# ATP6V1A (ATPase H+ transporting V1 subunit A), Ovis aries

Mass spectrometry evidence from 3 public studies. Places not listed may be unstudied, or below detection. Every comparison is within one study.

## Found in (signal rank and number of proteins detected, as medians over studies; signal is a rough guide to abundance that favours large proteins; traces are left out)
- sperm  rank 160 of 580 (1 study)
- lymphatic muscle cells  rank 200 of 770 (1 study)
- liver  rank 1100 of 4800 (1 study)